Title: Protein recovery from formalin-fixed versus fresh-frozen human HEK293 cells after 120 minutes of heat de-crosslinking

Cultured HEK293 cells were either formalin-fixed on the plate or frozen fresh. Both were lysed in SDS buffer and heated at 95 °C for 120 minutes before digestion and label-free mass spectrometry. Formaldehyde crosslinks and chemically modifies proteins, and heating partly reverses the crosslinks. Differences between the two therefore reflect how well each protein is extracted and identified, not how much of it the cells contain.

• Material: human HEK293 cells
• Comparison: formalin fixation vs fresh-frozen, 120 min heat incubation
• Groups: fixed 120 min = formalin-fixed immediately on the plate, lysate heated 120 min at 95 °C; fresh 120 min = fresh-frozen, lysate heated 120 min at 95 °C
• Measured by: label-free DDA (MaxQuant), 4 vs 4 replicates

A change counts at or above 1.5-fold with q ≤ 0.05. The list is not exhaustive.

Of 2910 proteins tested, 36 were higher and 50 lower in “fixed 120 min” than in “fresh 120 min”.

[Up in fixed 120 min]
• MAP7D1: 20x, 3/3 agree, q=0.006
• TNPO2: 9.4x, 2/2 agree, q=0.01
• AFG2A: 9.4x, 3/3 agree, q=0.01
• HINT1: 8.6x, 4/4 agree, q=0.0002
• NIT2: 6.6x, 3/3 agree, q=0.02
• POLD1: 6.2x, 4/4 agree, q=0.02
• RPP30: 5.8x, 4/4 agree, q=0.03
• ECPAS: 5.3x, 3/3 agree, q=0.04
• TIAL1: 4.4x, 4/4 agree, q=0.009
• TRIP6: 3.9x, 4/4 agree, q=0.03
• H3-7: 3.8x, 4/4 agree, q=0.02
• PFDN1: 3.5x, 4/4 agree, q=0.02
• GTF2F1: 3.3x, 4/4 agree, q=0.04
• UFM1: 3.2x, 4/4 agree, q=0.05
• PFDN2: 3.2x, 4/4 agree, q=0.04
• WDR77: 3x, 4/4 agree, q=0.04
• HNRNPF: 2.3x, 4/4 agree, q=0.02
• SNRPD3: 2.1x, 4/4 agree, q=0.02
• RPS28: 1.9x, 4/4 agree, q=0.01
• RPLP0/RPLP0P6: 1.9x, 4/4 agree, q=0.05
• RCC2: 1.9x, 4/4 agree, q=0.02
• RPS2: 1.8x, 4/4 agree, q=0.04
• RPL14: 1.7x, 4/4 agree, q=0.02
• UBAP2L: 1.7x, 4/4 agree, q=0.03
• RPS25: 1.6x, 4/4 agree, q=0.04
• PPIA: 1.6x, 4/4 agree, q=0.04
• MCM5: 1.6x, 4/4 agree, q=0.04
• MCM6: 1.5x, 4/4 agree, q=0.04
• RPL7: 1.5x, 4/4 agree, q=0.02
• DYNC1H1: 1.5x, 4/4 agree, q=0.02
• EIF2S3/EIF2S3B: 1.5x, 4/4 agree, q=0.05

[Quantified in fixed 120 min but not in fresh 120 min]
• PPP1R9B: 4/4 replicates
• TUBA1C: 4/4 replicates
• CD276: 4/4 replicates
• SEC24A: 4/4 replicates
• MRPS11: 4/4 replicates

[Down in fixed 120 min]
• TM9SF4: 81x, 3/3 agree, q=0.0002
• XPNPEP1: 73x, 2/2 agree, q=0.04
• GGCT: 13x, 2/2 agree, q=0.009
• H3C1/H3-4/H3-5: 11x, 3/3 agree, q=0.03
• HEBP2: 9.5x, 2/2 agree, q=0.009
• CLN6: 8.6x, 2/2 agree, q=0.004
• ELMOD2: 8.4x, 3/3 agree, q=0.02
• IPO9: 6.9x, 3/3 agree, q=0.02
• MYDGF: 6.1x, 4/4 agree, q=0.01
• ADI1: 5.9x, 3/3 agree, q=0.009
• BCCIP: 5.2x, 4/4 agree, q=0.03
• GOT1: 5.1x, 4/4 agree, q=0.007
• DHX8: 5.1x, 2/2 agree, q=0.04
• MAZ: 5.1x, 3/3 agree, q=0.03
• SDF2L1: 4.5x, 4/4 agree, q=0.04
• ANXA5: 4.5x, 4/4 agree, q=0.009
• DCTPP1: 3.9x, 2/2 agree, q=0.02
• ISYNA1: 3.7x, 4/4 agree, q=0.04
• PTMA: 3.7x, 4/4 agree, q=0.003
• CNP: 3.7x, 4/4 agree, q=0.02
• PEG10: 3.6x, 4/4 agree, q=0.04
• EMC7: 3.4x, 4/4 agree, q=0.04
• MESD: 3.3x, 4/4 agree, q=0.02
• TPM2: 3.2x, 3/3 agree, q=0.04
• CDC42BPA: 3.1x, 4/4 agree, q=0.009
• SEC61A1/SEC61A2: 3x, 4/4 agree, q=0.009
• PPT1: 2.9x, 4/4 agree, q=0.03
• PGAM1: 2.8x, 4/4 agree, q=0.003
• CALR: 2.7x, 4/4 agree, q=0.009
• FKBP1A: 2.7x, 4/4 agree, q=0.02
• FDPS: 2.7x, 4/4 agree, q=0.02
• SNRPB2: 2.7x, 4/4 agree, q=0.01
• TALDO1: 2.5x, 4/4 agree, q=0.02
• PFAS: 2.4x, 4/4 agree, q=0.009
• SLC16A1: 2.3x, 4/4 agree, q=0.02
• DKC1: 2.1x, 4/4 agree, q=0.02
• SCP2: 1.9x, 4/4 agree, q=0.05
• PPP2R2A: 1.9x, 4/4 agree, q=0.05
• H2BC4/H2BC14/H2BC15/…: 1.9x, 4/4 agree, q=0.01
• TECR: 1.8x, 4/4 agree, q=0.02
• TPI1: 1.6x, 4/4 agree, q=0.02
• HSP90B1: 1.6x, 4/4 agree, q=0.02
• MKI67: 1.5x, 4/4 agree, q=0.03
• P4HB: 1.5x, 4/4 agree, q=0.04

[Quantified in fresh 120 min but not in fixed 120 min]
• DPP3: 4/4 replicates
• APEH: 4/4 replicates
• THOC5: 4/4 replicates
• CD46: 4/4 replicates
• LYPLA2: 4/4 replicates
• RFT1: 4/4 replicates

The proteins with the largest differences share no obvious pathway or compartment, as expected if fixation affects peptides by their chemistry rather than by biology. Several ribosomal proteins and prefoldin subunits are recovered better from fixed cells, while some endoplasmic reticulum membrane proteins such as Sec61 alpha and EMC7 are recovered worse. Fold differences should be read as recovery or detectability differences caused by crosslinking. The replicates in each group are repeat samples of one cell line, derived from a single individual, not independent donors.